**Drosophila melanogaster CHIP ortholog (CHIP)**

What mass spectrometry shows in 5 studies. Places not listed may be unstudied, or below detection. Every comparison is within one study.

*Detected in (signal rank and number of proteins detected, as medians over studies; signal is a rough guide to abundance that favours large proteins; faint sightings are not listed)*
  testis; #1100 of 5700 (1 study)
  head; #2200 of 5300 (1 study)
  S2R+ cells; #2700 of 4200 (1 study)

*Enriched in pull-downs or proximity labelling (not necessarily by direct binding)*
  anti-BRP immunoprecipitation vs IgG control, in immunoprecipitates from synaptosome preparations of adult Drosophila melanogaster heads: 7x (n=4)
  active TurboID-Rab2 Q65L vs inactive TurboID-Rab2 S20N, in streptavidin pull-downs of biotinylated proteins from flies with pan-neuronal expression of TurboID-Rab2: 2.2x (n=4)